## NCU04511 – Bud site selection protein 7 in Neurospora crassa

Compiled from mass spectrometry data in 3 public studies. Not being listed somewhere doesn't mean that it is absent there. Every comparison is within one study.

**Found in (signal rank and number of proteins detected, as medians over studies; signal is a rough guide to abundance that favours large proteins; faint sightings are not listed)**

- mycelium | rank 300 of 3600 (1 study)
- conidia | rank 400 of 3600 (1 study)
- cultured cells | rank 880 of 3200 (2 studies, 780 to 990)